TMEM208, Transmembrane protein 208, Homo sapiens

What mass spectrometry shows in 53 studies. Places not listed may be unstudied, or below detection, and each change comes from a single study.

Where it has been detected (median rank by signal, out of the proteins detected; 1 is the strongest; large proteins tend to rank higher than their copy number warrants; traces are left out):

* jejunal enteroids: rank 1500 of 6700 (1 study)
* hepatic stellate cells: rank 1900 of 6400 (1 study)
* hepatocytes: rank 1700 of 5100 (3 studies, 1300 to 2400)
* liver sinusoidal endothelial cells: rank 2300 of 6800 (1 study)
* CD8+ T cell clones: rank 1800 of 2800 (1 study)
* sperm: rank 2900 of 6800 (2 studies, 1000 to 4800)
* cultured cancer cells: rank 3300 of 8300 (1 study)
* jejunal mucosa: rank 3100 of 6400 (1 study)
* craniopharyngioma: rank 3000 of 5300 (1 study)
* jejunal enterocytes: rank 3300 of 6200 (1 study)
* LGG275 astrocytoma cells: rank 3200 of 5300 (1 study)
* SK-MEL-2 cells: rank 3700 of 6600 (1 study)
* SW1463 cells: rank 4200 of 8600 (1 study)
* intestinal organoid monolayers: rank 3700 of 6300 (1 study)
* LS174T cells: rank 3600 of 6000 (1 study)
* N/TERT-1 keratinocytes: rank 3900 of 6900 (1 study)
* proximal tubular epithelial cells: rank 3700 of 6400 (1 study)
* CD4+ T cells: rank 4100 of 7700 (1 study)
* NCI-H2030 cells: rank 3800 of 6200 (1 study)
* KBM-7 cells: rank 4200 of 7500 (1 study)
* MCF10A cells: rank 3900 of 6300 (1 study)
* iPSC-derived cardiomyocytes: rank 4000 of 6500 (1 study)
* IMR-90 cells: rank 4600 of 8500 (1 study)
* enteroids: rank 4000 of 6300 (1 study)
* HT-1080 cells: rank 4700 of 8900 (1 study)
* HepG2 cells: rank 4200 of 6900 (2 studies, 3000 to 5400)
* iPSC-derived astrocytes (Homo sapiens with JC polyomavirus): rank 4400 of 7600 (1 study)
* BT-20 cells: rank 4700 of 8100 (1 study)
* intestinal organoid monolayers (Homo sapiens with microbial community): rank 4100 of 6300 (1 study)
* HEK293 cells: rank 4500 of 7600 (2 studies, 4500 to 4600)
* ovarian tumor: rank 5200 of 8900 (1 study)
* K562 cells: rank 4900 of 7700 (2 studies, 4700 to 5000)
* MIA PaCa-2 cells: rank 5200 of 8600 (1 study)
* lung: rank 5400 of 8800 (1 study)
* mobilized peripheral blood CD34+ cells: rank 5400 of 8300 (1 study)
* PSN1 cells: rank 5700 of 8900 (1 study)
* SH-SY5Y cells: rank 5600 of 8400 (1 study)
* prostate cancer cells: rank 6300 of 9600 (1 study)

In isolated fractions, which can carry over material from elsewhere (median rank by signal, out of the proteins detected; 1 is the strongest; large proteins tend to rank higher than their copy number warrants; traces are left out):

* neuroblastoma xenograft, plasma membrane: rank 1200 of 4400 (1 study)

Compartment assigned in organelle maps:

* endoplasmic reticulum: liver, SGBS adipocytes

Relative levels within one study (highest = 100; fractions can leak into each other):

* BT-549 cells 100, HCC70 cells 86, HCC1937 cells 77, HCC1954 cells 72, down to SK-BR-3 cells 50
* SUM149PT cells 100, BT-20 cells 87, HCC1419 cells 72, MDA-MB-157 cells 67, down to CAL-51 cells 53
* hepatocytes 100, hepatic stellate cells 42, liver sinusoidal endothelial cells 19, Kupffer cells 7

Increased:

* 22Rv1 prostate cancer cells vs benign RWPE-1 cells, both in MEM, in human 22Rv1 prostate cancer cells vs human RWPE-1 benign prostate epithelial cells: 1.8× (n=3)
* hypoxia (1% O2, 1 week) vs normoxia (21% O2), in human HEK293 wild-type cells: 1.7× (n=3)
* Inflachromene (5 days) vs untreated, in proliferative early-passage human IMR90 lung fibroblasts: 1.6× (n=3)
* DMAG-17 (3 days) vs untreated, in proliferative early-passage human IMR90 lung fibroblasts: 1.5× (n=3)
* CDS2 knockout vs control sgRNA, in human K562 leukemia cells: 1.6× (n=4)
* 10 nM R1881 vs ethanol vehicle, in human LNCaP cells grown in charcoal-stripped serum medium: 1.6× (n=3)
* CL1-5 cell line vs CL1-0 cell line, in membrane proteins from human lung adenocarcinoma cell lines: 1.5× (n=3)
* stimulation (anti-CD3/CD28, IL-12, IL-18, 18 h) vs IL-2 only, in IL-2 expanded human MAIT cells isolated from blood and cultured: 2.1× (n=4)
* TGF-β1 (10 days) vs untreated, in human MCF10A cells: 1.6× (n=2)
* palbociclib (7 days) vs DMSO, in serum-containing medium, in human MDA-MB-231 breast cancer cells: 1.4× (n=2)
* palbociclib (7 days) vs DMSO, serum-free medium for the last 24 h, in human MDA-MB-231 breast cancer cells: 1.7× (n=3)
* WEHI-092 (10 µM, 24 h) vs DMSO, in human MiaPaCa-2 pancreatic cancer cells: 1.6× (n=5)
* CDS2 knockout vs control sgRNA, in human NCI-H2030 lung cancer cells: 1.8× (n=4)
* 500 nM brequinar (7 days) vs DMSO, in human PaTu-8902 pancreatic cancer cells: 1.5× (n=3)
* 5 uM brequinar (7 days) vs DMSO, in human PaTu-8902 pancreatic cancer cells: 1.9× (n=3)
* rosiglitazone vs DMSO (8 days), in in vitro differentiated human SGBS adipocytes: 1.6× (n=3)
* 10 µM TBBPA vs DMSO (8 days), in in vitro differentiated human SGBS adipocytes: 1.5× (n=4)
* differentiation for 10 days vs undifferentiated, wild type, in human SH-SY5Y neuroblastoma cells: 1.8× (n=3)
* SW620 vs SW480 cells, in human SW620 colorectal adenocarcinoma cells vs human SW480 colorectal adenocarcinoma cells: 1.4× (n=3)
* temozolomide for 6 days vs untreated, in human U251 glioblastoma cells under continuous temozolomide treatment: 1.5× (n=5)
* TBXT-inhibiting DARPin D4 vs control DARPin E3_5, both with non-targeting sgRNA, in human UM-Chor1 chordoma cells expressing Cas9: 1.6× (n=3)

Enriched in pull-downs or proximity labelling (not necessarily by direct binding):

* FAM134C homodimer pull-down vs Venus fragments alone, in anti-GFP pull-downs from human HEK293T cells transiently expressing split-Venus fragments: quantified only in FAM134C homodimer (n=3)
* FAM134B BiCAP pull-down vs control vector pull-down, in anti-GFP BiCAP pull-downs from human HEK293T cells co-expressing V1 and V2 constructs: 36× (n=3)
* FAM134B BiCAP pull-down vs control vector pull-down, both with Torin 1, in anti-GFP BiCAP pull-downs from human HEK293T cells co-expressing V1 and V2 constructs: quantified only in FAM134B Torin (n=3)
* GFP-FAM134B pull-down vs GFP alone, in anti-GFP pull-downs from human U2OS cells: 8.8× (n=3)

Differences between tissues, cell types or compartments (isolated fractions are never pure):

* membrane/organelle fraction vs cytosol, resting cells, in Homo sapiens CD4+ T cells: 6.6× higher (n=3)
* hepatic stellate cells vs hepatocytes, in Homo sapiens: 2.3× lower (n=3)
* liver sinusoidal endothelial cells vs hepatocytes, in Homo sapiens: 4.2× lower (n=3)